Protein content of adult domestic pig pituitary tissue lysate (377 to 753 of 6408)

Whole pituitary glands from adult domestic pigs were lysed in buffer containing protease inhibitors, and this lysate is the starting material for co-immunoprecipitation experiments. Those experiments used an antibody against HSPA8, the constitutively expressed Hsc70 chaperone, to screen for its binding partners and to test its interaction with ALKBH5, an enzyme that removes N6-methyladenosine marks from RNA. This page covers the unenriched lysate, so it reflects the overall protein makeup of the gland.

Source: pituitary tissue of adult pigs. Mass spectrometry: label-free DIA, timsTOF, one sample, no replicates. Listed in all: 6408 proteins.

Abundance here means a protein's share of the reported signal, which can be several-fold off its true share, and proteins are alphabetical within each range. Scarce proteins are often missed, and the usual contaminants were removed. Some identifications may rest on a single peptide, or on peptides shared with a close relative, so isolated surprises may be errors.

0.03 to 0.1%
Conserved oligomeric Golgi complex subunit 7 (A0A286ZIB0); Lutropin subunit beta (A0A287A5C6); Neural cell adhesion molecule 1 isoform 1 (A0A480F1F5); D-3-phosphoglycerate dehydrogenase (A0A480HK41); Elongation factor Tu (A0A480HRR5); Cytoplasmic dynein 1 heavy chain 1 (A0A480I0V8); Procollagen-lysine,2-oxoglutarate 5-dioxygenase 1 (A0A480I1E8); Complement C4-A (A0A480I1J1); Serine protease HTRA1 (A0A480J0T1); Serpin H1 (A0A480J4V6); Protein FAM98B (A0A480JRQ1); Succinate-semialdehyde dehydrogenase (A0A480JZC2).
Bifunctional 3-phosphoadenosine 5-phosphosulfate synthase 2 isoform b (A0A480K0E7); Protein TFG isoform X1 (A0A480KRM3); Tubulin-specific chaperone D (A0A480KST8); Extended synaptotagmin-1 isoform 2 (A0A480LAH3); Fatty acid synthase (A0A480M011); Synaptophysin (A0A480MAK8); Synaptotagmin (A0A480P6K7); dynamin GTPase (A0A480PMT8); Pyridoxal kinase (A0A480QGN2); Glycogen debranching enzyme (A0A480QMY9); Actin, alpha skeletal muscle (A0A480QNI6); Vitronectin (A0A480QP96).
Early endosome antigen 1 (A0A480QPI3); Inter-alpha-trypsin inhibitor heavy chain H2 (A0A480R9R0); SEC23-interacting protein (A0A480SCI5); Cystathionine gamma-lyase (A0A480SCL7); Activator of 90 kDa heat shock protein ATPase homolog 1 isoform 1 (A0A480SM35); Dolichyl-diphosphooligosaccharide--protein glycosyltransferase subunit 2 (A0A480SN74); Amine oxidase (A0A480TF39); Programmed cell death 6-interacting protein isoform 1 (A0A480TKF5); 26S proteasome non-ATPase regulatory subunit 6 (A0A480V2R5); Spectrin beta chain (A0A480V3S5); Polypyrimidine tract-binding protein 1 (A0A480VH92); Tubulin beta chain (A0A480VLN4).
Pyruvate dehydrogenase E1 component subunit alpha (A0A480VQH5); 26S proteasome regulatory subunit 8 isoform 1 (A0A480W4X5); Malic enzyme (A0A480WUB9); Synaptotagmin-5 isoform X1 (A0A480XXP7); Alpha-1-antichymotrypsin (A0A480Y8T9); Ornithine aminotransferase (A0A480YNR0); Glutamate dehydrogenase 1, mitochondrial (A0A480ZB10); Cytochrome b-c1 complex subunit 2, mitochondrial (A0A480ZC83); Phenylalanine--tRNA ligase beta subunit (A0A481D3N9); Small ribosomal subunit protein eS19 (A0A4X1SDD8); Histidine--tRNA ligase, cytoplasmic (A0A4X1SGV8); Ig-like domain-containing protein (A0A4X1SL55).
Glucose-6-phosphate 1-dehydrogenase (A0A4X1T5A0); Pyruvate carboxylase (A0A4X1TDF5); RRM domain-containing protein (A0A4X1TET1); MRH domain-containing protein (A0A4X1THC6); Anion exchange protein (A0A4X1THZ4); N-acetyltaurine hydrolase (A0A4X1U985); Secretogranin-2 (A0A4X1UAN4); Alpha-mannosidase (A0A4X1UGI6); Phospholipid-transporting ATPase (A0A4X1ULL3); DnaJ homolog subfamily C member 3 (A0A4X1UWW6); Amine oxidase (A0A4X1VI28); Guanine nucleotide-binding protein subunit alpha (A0A4X1VMV1).
Heterogeneous nuclear ribonucleoprotein H isoform X1 (A0A4X1VVA1); NSF attachment protein alpha (A0A4X1W1Q4); Ig-like domain-containing protein (A0A4X1W4W4); Ribose-phosphate pyrophosphokinase 1 (A0A4X1W5D4); Ig-like domain-containing protein (A0A4X1W8Z7); Vacuolar proton pump subunit B (A0A4X1W9K3); Electron transfer flavoprotein subunit alpha (A0A8D0K5U4); Cytoplasmic FMR1-interacting protein (A0A8D0LSF6); S-formylglutathione hydrolase (A0A8D0PFR7); CCDC66 domain-containing protein (A0A8D0PUE4); Alpha-centractin (A0A8D0VKQ1); TATA-binding protein interacting (TIP20) domain-containing protein (A0A8D0WWH8).
Transferrin-like domain-containing protein (A0A8D0YIJ3); Ras-related protein Rab-1A (A0A8D1C7S2); Neuropathy target esterase (A0A8D1FP19); Ribosome receptor lysine/proline rich domain-containing protein (A0A8D1IG29); AHNAK nucleoprotein (A0A8D1IU40); Serpin domain-containing protein (A0A8D1KS61); Pregnancy zone protein-like (A0A8D1L7Y9); Propionyl-CoA carboxylase beta chain, mitochondrial (A0A8D1M4A9); 4-aminobutyrate aminotransferase, mitochondrial (A0A8D1ZVA4); Putative protein-lysine deacylase ABHD14B (ABHD14B); Phosphatidylserine lipase ABHD16A (ABHD16A); Short/branched chain specific acyl-CoA dehydrogenase, mitochondrial (ACADSB).
Very long-chain specific acyl-CoA dehydrogenase, mitochondrial (ACADVL); ATP-citrate synthase (ACLY); Actinin, alpha 4 (ACTN4); Actin related protein 2 (ACTR2); Alpha-2-HS-glycoprotein (AHSG); Aldehyde dehydrogenase 2 family member (ALDH2); AMP deaminase (AMPD2); Annexin (ANXA1); AP-1 complex subunit gamma (AP1G1); AP-1 complex subunit mu-1 (AP1M1); AP-2 complex subunit mu (AP2M1); Adaptor protein, phosphotyrosine interaction, PH domain and leucine zipper containing 1 (APPL1).
ADP-ribosylation factor (ARF4); Rho GTPase activating protein 1 (ARHGAP1); ADP ribosylation factor like GTPase 3 (ARL3); PRA1 family protein (ARL6IP5); Anion-transporting ATPase-like domain-containing protein (ASNA1); Bifunctional purine biosynthesis protein ATIC (ATIC); ATP synthase subunit f, mitochondrial (ATP5MF); Dehydrogenase/reductase SDR family member 6 (BDH2); Biliverdin reductase A (BLVRA); 3(2),5-bisphosphate nucleotidase 1 (BPNT1); Basigin (BSG); Mitotic checkpoint protein BUB3 isoform X1 (BUB3).
Chromosome 2 C5orf15 homolog (C2H5orf15); Carbonic anhydrase (CA1); Calmodulin regulated spectrin associated protein family member 3 (CAMSAP3); F-actin-capping protein subunit beta (CAPZB); Catalase (CAT); Carbonyl reductase (NADPH) (CBR3); CD59 glycoprotein (CD59); Tetraspanin (CD81); non-specific serine/threonine protein kinase (CDC42BPA); Complement factor H (CFH); Creatine kinase U-type, mitochondrial (CKMT1A); Clusterin (CLU).
2,3-cyclic-nucleotide 3-phosphodiesterase (CNP); Contactin-1 (CNTN1); Copine 3 (CPNE3); Calcium release activated channel regulator 2A (CRACR2A); Exportin-2 (CSE1L); NADH-cytochrome b5 reductase 3 (CYB5R3); Dynactin subunit 1 (DCTN1); RNA helicase (DDX6); 2,4-dienoyl-CoA reductase 1 (DECR1); RNA helicase (DHX15); Dihydropyrimidine dehydrogenase (DPYD); Dynein light intermediate chain (DYNC1LI2).
Enoyl-CoA hydratase, mitochondrial (ECHS1); EH domain containing 4 (EHD4); Eukaryotic translation initiation factor 3 subunit B (EIF3B); Eukaryotic translation initiation factor 3 subunit D (EIF3D); Ectonucleotide pyrophosphatase/phosphodiesterase 2 (ENPP2); Erythrocyte membrane protein band 4.1 like 3 (EPB41L3); Erlin (ERLIN2); Endoplasmic reticulum protein 44 (ERP44); Eukaryotic peptide chain release factor subunit 1 (ETF1); Electron transfer flavoprotein-ubiquinone oxidoreductase (ETFDH); EWS RNA binding protein 1 (EWSR1); FERM, ARHGEF and pleckstrin domain-containing protein 1 (FARP1).
phenylalanine--tRNA ligase (FARSA); peptidylprolyl isomerase (FKBP15); peptidylprolyl isomerase (FKBP3); Filamin A, alpha (FLNA); Glycine--tRNA ligase (GARS1); Vitamin D-binding protein (GC); glutamine--fructose-6-phosphate transaminase (isomerizing) (GFPT1); Beta-galactosidase (GLB1); Golgi apparatus protein 1 (GLG1); Guanine nucleotide-binding protein subunit alpha (GNAQ); Glucosamine (UDP-N-acetyl)-2-epimerase/N-acetylmannosamine kinase (GNE); Guanine nucleotide-binding protein subunit gamma (GNG2).
G protein pathway suppressor 1 (GPS1); HID1 domain containing (HID1); High mobility group box 1 (HMGB1); Heteroous nuclear ribonucleoprotein A1 (HNRNPA1); Heteroous nuclear ribonucleoprotein A/B (HNRNPAB); Heterogeneous nuclear ribonucleoprotein U (HNRNPU); Hypoxanthine phosphoribosyltransferase (HPRT1); Histidine-rich glycoprotein (HRG); Heat shock protein family A (Hsp70) member 4 like (HSPA4L); 10 kDa heat shock protein, mitochondrial (HSPE1); Heat shock protein 105 kDa (HSPH1); isoleucine--tRNA ligase (IARS2).
Isocitrate dehydrogenase (IDH1); Insulin-like growth factor-binding protein 5 (IGFBP5); MICOS complex subunit MIC60 (IMMT); Inositol-3-phosphate synthase 1 (ISYNA1); Kinesin-like protein (KIF5B); Importin N-terminal domain-containing protein (KPNB1); Kinectin 1 (KTN1); Kynurenine--oxoglutarate transaminase 3 (KYAT3); L-lactate dehydrogenase (LDHA); Endoplasmic reticulum junction formation protein lunapark (LNPK); Serpin A3-8 (LOC100153899); Fumarylacetoacetase-like C-terminal domain-containing protein (LOC100522130).
Cytochrome c oxidase subunit 4 (LOC100624067); Glutathione S-transferase (LOC100739163); Uncharacterized protein (LOC110255331); Serpin domain-containing protein (LOC396684); Leucine-rich repeat-containing protein 40 (LRRC40); Leucine zipper transcription factor-like protein 1 (LZTFL1); Alpha-mannosidase (MAN2A1); Microtubule associated protein 1B (MAP1B); Methionine--tRNA ligase, cytoplasmic (MARS1); S-adenosylmethionine synthase (MAT2A); Macrophage migration inhibitory factor (MIF); Malectin (MLEC).
Myeloid derived growth factor (MYDGF); Alpha-galactosidase (NAGA); N-acetylneuraminate synthase (NANS); Asparagine--tRNA ligase, cytoplasmic (NARS1); Adaptin ear-binding coat-associated protein 1 (NECAP1); Omega-amidase NIT2 (NIT2); Neuronal cell adhesion molecule (NRCAM); Nucleoporin 155 (NUP155); 2-oxoglutarate dehydrogenase complex component E1 (OGDH); Obg-like ATPase 1 (OLA1); Succinyl-CoA:3-ketoacid-coenzyme A transferase (OXCT1); Proliferation-associated 2G4, 38kDa (PA2G4).
Protein-arginine deiminase (PADI2); Platelet-activating factor acetylhydrolase IB subunit alpha (PAFAH1B1); protein deglycase (PARK7); Pre-B-cell leukemia homeobox interacting protein 1 (PBXIP1); Neuroendocrine convertase 1 (PCSK1); Programmed cell death protein 4 (PDCD4); Pyruvate dehydrogenase E1 component subunit beta (PDHB); Phosphoglycerate mutase (PGAM1); Phosphoglucomutase 2 (PGM2); Prohibitin (PHB2); Plectin (PLEC); Plasminogen (PLG).
procollagen-lysine 5-dioxygenase (PLOD3); peptidylprolyl isomerase (PPID); Serine/threonine-protein phosphatase (PPP2CA); Serine/threonine-protein phosphatase 2A 65 kDa regulatory subunit A alpha isoform (PPP2R1A); PRA1 family protein (PRAF2); thioredoxin-dependent peroxiredoxin (PRDX4); Peroxiredoxin-5 (PRDX5); cAMP-dependent protein kinase catalytic subunit alpha (PRKACA); type I protein arginine methyltransferase (PRMT1); Proteasome subunit alpha type (PSMA1); Proteasome subunit alpha type (PSMA6); Proteasome subunit beta (PSMB1).
Proteasome subunit beta (PSMB4); AAA+ ATPase domain-containing protein (PSMC1); 26S proteasome non-ATPase regulatory subunit 1 (PSMD1); 26S proteasome non-ATPase regulatory subunit 13 (PSMD13); 26S proteasome non-ATPase regulatory subunit 2 (PSMD2); Proteasome (Prosome, macropain) 26S subunit, non-ATPase, 3 (PSMD3); Proteasome 26S subunit, non-ATPase 7 (PSMD7); 26S proteasome non-ATPase regulatory subunit 8 (PSMD8); Prostaglandin reductase 2 (PTGR2); Serine/threonine-protein phosphatase 2A activator (PTPA); Glutaminyl-peptide cyclotransferase (QPCT); Ras-related protein Rab-14 (RAB14).
Ras-related protein Rab-21 (RAB21); small monomeric GTPase (RAB27B); Ras-related protein Rab-6B (RAB6B); Rac family small GTPase 1 (RAC1); Receptor associated protein of the synapse (RAPSN); Protein RER1 (RER1); Transforming protein RhoA (RHOA); Ribosomal protein L10 (RPL10); Ribosomal protein (RPL10A); Ribosomal protein L15 (RPL15); Large ribosomal subunit protein eL20 (RPL18A); Large ribosomal subunit protein eL24 (RPL24).
Large ribosomal subunit protein uL3 (RPL3); Large ribosomal subunit protein eL38 (RPL38); Small ribosomal subunit protein uS17 (RPS11); 40S ribosomal protein S27 (RPS27L); Reticulon (RTN1); RuvB-like helicase (RUVBL1); Secretory carrier-associated membrane protein (SCAMP1); Scinderin (SCIN); Succinate dehydrogenase [ubiquinone] flavoprotein subunit, mitochondrial (SDHA); Vesicle-trafficking protein SEC22b (SEC22B); Protein transport protein SEC23 (SEC23B); Protein transport protein Sec61 subunit beta (SEC61B).
Septin 9 (SEPTIN9); Serpin B6 (SERPINB6); Serpin family F member 1 (SERPINF1); Splicing factor proline and glutamine rich (SFPQ); Shootin-1 (SHTN1); Solute carrier family 25 member 12 (SLC25A12); Spermidine synthase (SRM); Signal recognition particle subunit SRP68 (SRP68); Serine and arginine rich splicing factor 3 (SRSF3); Serine and arginine rich splicing factor 7 (SRSF7); Succinate--CoA ligase (SUCLA2); Succinate--CoA ligase (SUCLG2).
SGT1 homolog, MIS12 kinetochore complex assembly cochaperone (SUGT1); Synaptotagmin like 4 (SYTL4); Protein-glutamine gamma-glutamyltransferase 2 (TGM2); Metalloproteinase inhibitor 2 (TIMP2); Triokinase/FMN cyclase (TKFC); Transmembrane p24 trafficking protein 4 (TMED4); Transmembrane p24 trafficking protein 9 (TMED9); Transmembrane protein 109 (TMEM109); Thioredoxin related transmembrane protein 1 (TMX1); Toll interacting protein (TOLLIP); Twinfilin-1 (TWF1); Thioredoxin domain containing 5 (TXNDC5).
Splicing factor U2AF subunit (U2AF2); Uridine phosphorylase (UPP1); Vesicle associated membrane protein 2 (VAMP2); Vesicle-associated membrane protein-associated protein B (VAPB); Valine--tRNA ligase (VARS1); Vesicle amine transport 1 like (VAT1L); Vinculin (VCL); Vimentin (VIM); 14-3-3 protein theta (YWHAQ).

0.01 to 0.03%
Glutathione S-transferase (A0A286ZNH2); Decorin (A0A480HRF3); AP-2 complex subunit alpha (A0A480HT78); Tubulin beta chain (A0A480I544); Aspartyl aminopeptidase (A0A480KKD6); Nicotinate phosphoribosyltransferase (A0A480KYX1); Glycosyltransferase 8 domain-containing protein 1 (A0A480M2R5); Peroxisomal multifunctional enzyme type 2 isoform 2 (A0A480PUC2); IgM (A0A480QMD5); Phosphoserine aminotransferase (A0A480S1F9); Cytoskeleton-associated protein 4 (A0A480UGN8); B-cell receptor-associated protein (A0A480VNC1); NADH dehydrogenase [ubiquinone] flavoprotein 1, mitochondrial (A0A480YGG5); Splicing factor 3B subunit 2 (A0A480YNV9).
Globin domain-containing protein (A0A4X1SXN8); Metalloproteinase inhibitor 1 (A0A4X1T867); Dihydrolipoyllysine-residue succinyltransferase component of 2-oxoglutarate dehydrogenase complex, mitochondrial (A0A4X1TAN2); MHD domain-containing protein (A0A4X1V9D2); Importin N-terminal domain-containing protein (A0A8D0MZ07); RRM domain-containing protein (A0A8D0TTQ9); enoyl-CoA hydratase (A0A8D1AN84); N-acyl-aliphatic-L-amino acid amidohydrolase (ACY1); Adenosylhomocysteinase (AHCYL2); Fructose-bisphosphate aldolase (ALDOC); Acidic leucine-rich nuclear phosphoprotein 32 family member (ANP32B); Apoptosis inhibitor 5 (API5); ADP-ribosylation factor-like protein 8B (ARL8B); ATP synthase F(0) complex subunit e, mitochondrial (ATP5ME).
Hsp90 co-chaperone Cdc37 (CDC37); Cadherin-2 (CDH2); Chloride intracellular channel protein (CLIC1); EH domain containing 3 (EHD3); Eukaryotic translation initiation factor 2 subunit 1 (EIF2S1); ERO1-like protein alpha (ERO1A); Constitutive coactivator of PPAR-gamma-like protein 1 isoform b (FAM120A); Ribosome-releasing factor 2, mitochondrial (GFM2); Guanine nucleotide-binding protein G(I)/G(S)/G(T) subunit beta-3 (GNB3); Importin 7 (IPO7); Lysine--tRNA ligase (KARS1); Kinesin family member 1A (KIF1A); Microtubule-associated protein (MAP2); Methionine adenosyltransferase 2 subunit beta (MAT2B).
Malic enzyme (ME1); N-acetyl-D-glucosamine kinase (NAGK); NADH-ubiquinone oxidoreductase 75 kDa subunit, mitochondrial (NDUFS1); Neurofascin (NFASC); Nuclear migration protein nudC (NUDC); Small ribosomal subunit protein eS10 (NUDT3); Polyadenylate-binding protein (PABPC4); 3-phosphoadenosine 5-phosphosulfate synthase 1 (PAPSS1); Protein disulfide isomerase family A member 5 (PDIA5); Prosaposin (PSAP); Proteasome subunit alpha type (PSMA4); 26S proteasome non-ATPase regulatory subunit 12 (PSMD12); Proteasome activator complex subunit 1 (PSME1); Ras-related protein Rab-18 (RAB18).
RAB6A, member RAS onco family (RAB6A); Aminopeptidase B isoform a (RNPEP); Large ribosomal subunit protein eL28 (RPL28); Small ribosomal subunit protein uS8 (RPS15A); Phosphatidylinositol-3-phosphatase SAC1 (SACM1L); Protein transport protein SEC23 (SEC23A); SEC24 family member C (SEC24C); SEC24 homolog D, COPII coat complex component (SEC24D); Septin (SEPTIN6); Heparin cofactor 2 (SERPIND1); SF3B1 protein (SF3B1); sphinganine-1-phosphate aldolase (SGPL1); Superoxide dismutase 1 (SOD1); Spectrin alpha, non-erythrocytic 1 (SPTAN1).
Signal recognition particle 54 kDa protein (SRP54); Syntaxin binding protein 5 (Tomosyn) (STXBP5); Thy-1 membrane glycoprotein (thy-1); Talin 2 (TLN2); Tenascin R (TNR); Mitochondrial import receptor subunit TOM70 (TOMM70); E3 UFM1-protein ligase 1 (UFL1); UPF1 RNA helicase and ATPase (UPF1); Non-selective voltage-gated ion channel VDAC3 (VDAC3); Vacuolar ATPase assembly factor VMA21 (VMA21).